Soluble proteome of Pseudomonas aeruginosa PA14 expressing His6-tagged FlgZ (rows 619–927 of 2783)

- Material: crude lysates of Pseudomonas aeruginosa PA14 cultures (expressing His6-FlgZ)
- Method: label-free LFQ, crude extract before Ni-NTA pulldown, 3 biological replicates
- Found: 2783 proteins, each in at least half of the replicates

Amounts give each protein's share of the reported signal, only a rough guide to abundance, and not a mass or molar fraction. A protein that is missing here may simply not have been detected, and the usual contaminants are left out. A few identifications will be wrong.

gene or accession,protein id,protein name,abundance (ppm)
PA14_64220,PA14_64220,,240
proB,Q02GB2,Glutamate 5-kinase,240
PA14_57200,PA14_57200,Putative glutathione S-transferase,240
PA14_04380,PA14_04380,Histidinol-phosphatase,240
PA14_60100,PA14_60100,,240
leuD,Q02PT3,3-isopropylmalate dehydratase small subunit,240
PA14_25020,PA14_25020,,240
PA14_67420,PA14_67420,,240
PA14_72640,PA14_72640,"Putative ABC transporter, periplasmic binding protein",240
PA14_19350,PA14_19350,Putative peptidase or cellulase,240
PA14_01620,PA14_01620,,240
PA14_56060,PA14_56060,,240
dxs,Q02SL1,1-deoxy-D-xylulose-5-phosphate synthase,240
PA14_19065,PA14_19065,,240
PA14_34810,PA14_34810,,240
PA14_71840,PA14_71840,Outer membrane assembly lipoprotein YfiO,240
miaB,Q02SE8,tRNA-2-methylthio-N(6)-dimethylallyladenosine synthase,230
PA14_28830,PA14_28830,ATP-binding protein,230
PA14_41680,Q02KR0,Putative phosphoenolpyruvate synthase regulatory protein,230
PA14_58080,PA14_58080,Putative carbon-nitrogen hydrolase,230
PA14_12100,PA14_12100,,230
PA14_52700,PA14_52700,,230
PA14_50820,PA14_50820,Probable esterase,230
PA14_57190,PA14_57190,,230
aroB,Q02EX9,3-dehydroquinate synthase,230
PA14_11860,PA14_11860,,230
PA14_61290,PA14_61290,Putative lipoprotein,230
PA14_71740,PA14_71740,,230
trpC,Q02TB5,Indole-3-glycerol phosphate synthase,230
PA14_05540,PA14_05540,,230
PA14_56540,PA14_56540,Putative flavoprotein,230
PA14_51690,PA14_51690,,230
PA14_50270,PA14_50270,,220
PA14_12300,PA14_12300,Magnesium and cobalt efflux protein CorC,220
PA14_44080,PA14_44080,START domain-containing protein,220
PA14_64440,Q02FE6,Oxaloacetate decarboxylase,220
PA14_61600,PA14_61600,Renalase,220
PA14_54490,PA14_54490,HDOD domain-containing protein,220
PA14_05310,PA14_05310,,220
PA14_03860,PA14_03860,Putative glutamine synthetase,220
PA14_00200,PA14_00200,,220
PA14_14900,PA14_14900,Ancillary SecYEG translocon subunit,220
minC,Q02Q74,Probable septum site-determining protein MinC,220
PA14_12330,PA14_12330,PhoH-like protein,220
PA14_65520,PA14_65520,Molecular chaperone,220
PA14_66580,PA14_66580,Putative Type II secretory pathway protein,210
obg,Q02GB1,GTPase Obg,210
PA14_72380,PA14_72380,,210
uvrC,Q02N77,UvrABC system protein C,210
PA14_66000,PA14_66000,Putative oxidoreductase,210
PA14_03980,PA14_03980,Putative penicillin amidase,210
PA14_57530,PA14_57530,,210
argA,Q02EG0,Amino-acid acetyltransferase,210
PA14_58070,PA14_58070,Putative tldD protein,210
PA14_23080,PA14_23080,,210
PA14_67240,PA14_67240,,210
PA14_68070,PA14_68070,"Putative ABC transporter, periplasmic amino acid-binding protein",210
PA14_58780,PA14_58780,,210
PA14_42380,PA14_42380,,210
PA14_52210,PA14_52210,,210
PA14_11420,PA14_11420,,210
argC,Q02TA4,N-acetyl-gamma-glutamyl-phosphate reductase,210
PA14_58375,PA14_58375,Probable metallopeptidase,210
hscA,Q02RW4,Chaperone protein HscA homolog,210
mutS,Q02R92,DNA mismatch repair protein MutS,210
PA14_19870,PA14_19870,,210
aroC,Q02KH1,Chorismate synthase,210
PA14_55980,PA14_55980,,200
PA14_69700,PA14_69700,DUF484 family protein,200
PA14_05530,PA14_05530,,200
PA14_63150,PA14_63150,,200
PA14_14990,PA14_14990,,200
PA14_62860,PA14_62860,,200
PA14_54620,PA14_54620,methylmalonate-semialdehyde dehydrogenase (CoA acylating),200
PA14_10700,PA14_10700,histidine kinase,200
PA14_16660,PA14_16660,,200
surE,Q02R97,5'-nucleotidase SurE,200
PA14_65480,PA14_65480,,200
fabH,Q02QG7,Beta-ketoacyl-[acyl-carrier-protein] synthase III,200
PA14_17150,PA14_17150,,200
PA14_68870,PA14_68870,,200
pyrC,Q02QZ8,Dihydroorotase,200
PA14_11260,PA14_11260,Putative NAD-dependent epimerase,200
PA14_53110,PA14_53110,Probable oxidoreductase,200
PA14_04810,PA14_04810,Aldehyde dehydrogenase,200
PA14_54000,PA14_54000,,190
rpoN,A0A0H2ZGR9,RNA polymerase sigma-54 factor,190
PA14_56660,PA14_56660,Probable xenobiotic reductase B,190
PA14_36740,PA14_36740,,190
PA14_09820,PA14_09820,Putative acetolactate synthase large subunit,190
pcm,Q02R96,Protein-L-isoaspartate O-methyltransferase,190
PA14_44380,PA14_44380,,190
PA14_27360,PA14_27360,Enoyl-CoA hydratase EchA19,190
nadK,Q02PQ1,NAD kinase,190
PA14_49870,PA14_49870,,190
PA14_53300,PA14_53300,Thioredoxin peroxidase,190
PA14_66170,PA14_66170,Putative carbamoyltransferase,190
PA14_66270,PA14_66270,,190
PA14_49840,PA14_49840,,190
PA14_36450,PA14_36450,NAD-dependent epimerase,190
PA14_47360,PA14_47360,Putative oligopeptidase,190
PA14_05550,PA14_05550,,190
rpsS,Q02T76,Small ribosomal subunit protein uS19,190
PA14_40770,PA14_40770,,190
PA14_27580,PA14_27580,Putative glutathione S-transferase,190
PA14_62480,PA14_62480,,190
PA14_53500,PA14_53500,OmpA-like domain-containing protein,190
PA14_13090,PA14_13090,Probable 3-ketoacyl-CoA thiolase,190
PA14_69090,PA14_69090,,180
PA14_25780,PA14_25780,,180
PA14_71780,PA14_71780,"Putative transcriptional regulator, RpiR family",180
PA14_66340,PA14_66340,,180
PA14_46540,PA14_46540,phospholipase D,180
thyA,Q02U73,Thymidylate synthase,180
PA14_49030,PA14_49030,AAA domain-containing protein,180
PA14_00170,PA14_00170,,180
PA14_42130,PA14_42130,Putative proteasome-type protease,180
PA14_21400,PA14_21400,,180
tmk,Q02PC5,Thymidylate kinase,180
PA14_12450,PA14_12450,Possible acyl-CoA dehydrogenase,180
PA14_70440,PA14_70440,,180
pyrB,Q02U10,Aspartate carbamoyltransferase catalytic subunit,180
PA14_05250,PA14_05250,,180
PA14_26910,PA14_26910,,180
prfC,Q02S69,Peptide chain release factor 3,180
PA14_24970,Q02PI7,Probable lipid kinase YegS-like,180
PA14_14220,PA14_14220,Putative nucleoid-associated protein,180
PA14_08460,PA14_08460,Putative 2-nitropropane dioxygenase,180
PA14_19100,PA14_19100,,180
PA14_05390,PA14_05390,,180
PA14_29970,PA14_29970,,180
PA14_35810,PA14_35810,Phage Gp37/Gp68 family protein,180
rhlB,Q02S21,ATP-dependent RNA helicase RhlB,180
PA14_12490,PA14_12490,,180
PA14_13600,PA14_13600,Putative binding protein component of ABC transpor,180
thiE,Q02SE4,Thiamine-phosphate synthase,180
PA14_71600,PA14_71600,,180
PA14_04320,PA14_04320,,180
PA14_63550,PA14_63550,,180
PA14_13110,PA14_13110,Probable medium-chain acyl-CoA ligase,170
PA14_54430,PA14_54430,,170
pyrF,Q02P38,Orotidine 5'-phosphate decarboxylase,170
PA14_63605,PA14_63605,,170
PA14_57740,PA14_57740,GTP cyclohydrolase 1 type 2 homolog,170
engB,Q02DL7,Probable GTP-binding protein EngB,170
lolA,Q02NA6,Outer-membrane lipoprotein carrier protein,170
PA14_11845,PA14_11845,,170
hemC,Q02EA3,Porphobilinogen deaminase,170
PA14_65190,PA14_65190,,170
PA14_69950,PA14_69950,Putative acetyl-CoA hydrolase/transferase,170
pchD,A0A0H2ZF83,Pyochelin synthase PchD,170
PA14_62900,PA14_62900,,170
PA14_44630,PA14_44630,,170
PA14_21900,PA14_21900,Putative HAD-superfamily hydrolase,170
PA14_69430,PA14_69430,,170
lasB,Q02RJ6,Elastase,170
PA14_24170,PA14_24170,,170
PA14_00290,PA14_00290,,170
gpsA,Q02K99,Glycerol-3-phosphate dehydrogenase [NAD(P)+],170
PA14_36290,PA14_36290,,170
PA14_04090,PA14_04090,,170
PA14_22830,PA14_22830,,170
hisF,Q02EM6,Imidazole glycerol phosphate synthase subunit HisF,170
trpA,Q02V45,Tryptophan synthase alpha chain,170
PA14_51750,PA14_51750,,170
PA14_43110,PA14_43110,Putative glutathione S-transferase,160
PA14_26960,PA14_26960,Putative acyl-CoA thioesterase,160
PA14_45840,PA14_45840,YecA family protein,160
PA14_30830,PA14_30830,Putative two-component response regulator,160
hldD,Q02QH1,ADP-L-glycero-D-manno-heptose-6-epimerase,160
PA14_64030,PA14_64030,DUF2333 family protein,160
PA14_25840,PA14_25840,Electron transfer flavoprotein-ubiquinone oxidoreductase,160
gshA,Q02EG1,Glutamate--cysteine ligase,160
PA14_50300,PA14_50300,Uncharacterized protein,160
PA14_30650,PA14_30650,,160
rplT,Q02NN8,Large ribosomal subunit protein bL20,160
tpm,Q02NZ5,Thiopurine S-methyltransferase,160
PA14_03370,PA14_03370,Zinc-ribbon domain-containing protein,160
PA14_30710,PA14_30710,Putative activator of osmoprotectant transporter,160
PA14_19730,PA14_19730,"Putative oxidoreductase, short-chain dehydrogenase/reductase family",160
lexA,Q02PH1,LexA repressor,160
PA14_69980,PA14_69980,Putative transcriptional regulator,160
dppA4,A0A0H2ZGV7,Di/tripeptide-binding protein 4,160
PA14_43280,PA14_43280,,160
PA14_68250,PA14_68250,Probable two-component response regulator,160
PA14_41080,PA14_41080,Hydroxyacylglutathione hydrolase,160
PA14_40670,PA14_40670,,160
PA14_62560,PA14_62560,,160
ubiB,Q02EV2,Probable protein kinase UbiB,150
PA14_14960,PA14_14960,,150
PA14_18160,PA14_18160,Zinc-type alcohol dehydrogenase-like protein,150
PA14_25180,PA14_25180,,150
PA14_10540,PA14_10540,,150
PA14_09520,PA14_09520,,150
PA14_34970,PA14_34970,,150
PA14_44680,PA14_44680,,150
PA14_56550,PA14_56550,Acyl-CoA dehydrogenase,150
PA14_44400,PA14_44400,,150
PA14_42980,PA14_42980,Putative ClpA/B-type protease,150
tam,Q02N15,Trans-aconitate 2-methyltransferase,150
PA14_37610,PA14_37610,,150
apt,Q02K26,Adenine phosphoribosyltransferase,150
PA14_18250,PA14_18250,,150
argH,Q02EA0,Argininosuccinate lyase,150
PA14_18880,PA14_18880,,150
mtnB,Q02KH3,Methylthioribulose-1-phosphate dehydratase,150
PA14_42450,PA14_42450,,150
PA14_38080,PA14_38080,Putative cysteine proteases,150
PA14_62630,PA14_62630,,150
PA14_71640,PA14_71640,"Putative transcriptional regulator, LysR family",150
PA14_57470,PA14_57470,,150
PA14_67975,PA14_67975,Putative outer membrane biogenesis protein,150
PA14_13150,PA14_13150,Putative transcriptional regulator,150
PA14_57680,PA14_57680,Putative hydrolase,150
PA14_09050,PA14_09050,,150
PA14_57560,PA14_57560,Cytochrome b,150
rlmE,Q02FS0,Ribosomal RNA large subunit methyltransferase E,150
PA14_46070,PA14_46070,,140
PA14_16510,PA14_16510,,140
PA14_41130,PA14_41130,Putative binding protein component of ABC transporter,140
PA14_40070,PA14_40070,Putative glutathione S-transferase,140
glk,Q02PZ9,Glucokinase,140
PA14_23790,PA14_23790,,140
PA14_13350,PA14_13350,Immunity protein 52 domain-containing protein,140
PA14_31690,PA14_31690,Translocation and assembly module TamB C-terminal domain-containing protein,140
PA14_52750,PA14_52750,,140
PA14_01720,PA14_01720,,140
PA14_16590,PA14_16590,TIGR00266 family protein,140
PA14_63250,PA14_63250,,140
queF,Q02NW3,NADPH-dependent 7-cyano-7-deazaguanine reductase,140
PA14_71990,PA14_71990,,140
PA14_57110,PA14_57110,Small-conductance mechanosensitive channel,140
pilY1,Q02GC2,Type IV pilus biogenesis factor PilY1,140
PA14_68810,PA14_68810,Putative adenylate cyclase,140
PA14_66620,PA14_66620,,140
ribA,Q02SL4,GTP cyclohydrolase-2,140
fimV,A0A0H2ZC68,Motility hub protein FimV,140
nagZ,Q02PG9,Beta-hexosaminidase,140
PA14_15960,PA14_15960,,140
trmJ,A0A0H2ZF87,tRNA (cytidine/uridine/adenosine-2'-O-)-methyltransferase TrmJ,140
PA14_21310,PA14_21310,,140
PA14_28400,PA14_28400,,140
PA14_23110,PA14_23110,,140
PA14_56950,PA14_56950,,140
PA14_57770,PA14_57770,,140
PA14_68820,PA14_68820,,140
PA14_28280,PA14_28280,"Putative phenazine biosynthesis protein, PhzF family",140
PA14_27180,PA14_27180,,140
PA14_54690,PA14_54690,,140
PA14_70160,PA14_70160,,130
PA14_70800,PA14_70800,,130
lipA,Q02SG3,Lipoyl synthase,130
PA14_46520,PA14_46520,Lipoprotein,130
PA14_01020,PA14_01020,Type VI secretion system contractile sheath large subunit,130
PA14_30360,PA14_30360,Putative anthranilate phosphoribosyltransferase,130
PA14_09700,PA14_09700,,130
PA14_36270,PA14_36270,Putative 3-hydroxyisobutyrate dehydrogenase,130
PA14_25130,PA14_25130,PasA protein,130
PA14_29470,PA14_29470,Methyltransferase type 11 domain-containing protein,130
PA14_61060,PA14_61060,,130
PA14_47790,PA14_47790,,130
cysG,Q02NA3,Siroheme synthase,130
PA14_35830,PA14_35830,,130
PA14_03930,PA14_03930,,130
PA14_57650,PA14_57650,,130
PA14_65710,PA14_65710,,130
PA14_28050,PA14_28050,Putative methyl-accepting chemotaxis protein,130
PA14_38690,PA14_38690,,130
PA14_14100,PA14_14100,,130
PA14_70570,PA14_70570,,130
PA14_27940,PA14_27940,Putative two-component response regulator,130
truB,Q02FT0,tRNA pseudouridine synthase B,130
PA14_09550,PA14_09550,Putative 3-carboxymuconate cyclase,130
leuC,Q02PT4,3-isopropylmalate dehydratase large subunit,130
PA14_00820,PA14_00820,Glycine zipper domain-containing protein,130
PA14_05180,PA14_05180,,130
PA14_23670,PA14_23670,Bleomycin resistance protein,130
PA14_19450,Q02QU2,UPF0502 protein PA14_19450,130
PA14_40430,PA14_40430,Putative O-Methyltransferase,130
dgcP,A0A0H2ZJS2,Diguanylate cyclase DgcP,130
PA14_64390,PA14_64390,,130
PA14_60500,PA14_60500,,130
PA14_73350,PA14_73350,,130
PA14_02840,PA14_02840,,130
PA14_52140,PA14_52140,,130
PA14_68900,PA14_68900,,130
PA14_16550,PA14_16550,"Putative transcriptional regulator, TetR family",130
PA14_11250,PA14_11250,dTDP-4-dehydrorhamnose reductase,130
PA14_70550,PA14_70550,Putative epimerase,130
mtnA,Q02PX5,Methylthioribose-1-phosphate isomerase,120
PA14_44690,PA14_44690,"Putative transcriptional regulator, GntR family",120
PA14_62650,PA14_62650,DUF748 domain-containing protein,120
PA14_48400,PA14_48400,Uncharacterized protein,120
PA14_69340,PA14_69340,Probable ATP-binding protein YheS,120
murG,Q02H28,UDP-N-acetylglucosamine--N-acetylmuramyl-(pentapeptide) pyrophosphoryl-undecaprenol N-acetylglucosamine transferase,120
PA14_71820,PA14_71820,,120
PA14_60380,PA14_60380,,120
PA14_03163,PA14_03163,Antitoxin SocA-like Panacea domain-containing protein,120
PA14_67440,PA14_67440,Formimidoylglutamate deiminase,120
PA14_00470,PA14_00470,Dodecin flavoprotein,120
PA14_67810,PA14_67810,,120
PA14_07730,PA14_07730,,120
PA14_57930,PA14_57930,Lipopolysaccharide export system ATP-binding protein LptB,120
PA14_71800,PA14_71800,,120
PA14_70620,PA14_70620,,120
PA14_66820,PA14_66820,,120
PA14_48160,PA14_48160,histidine kinase,120
PA14_04890,PA14_04890,Putative zinc protease,120
PA14_66440,PA14_66440,,120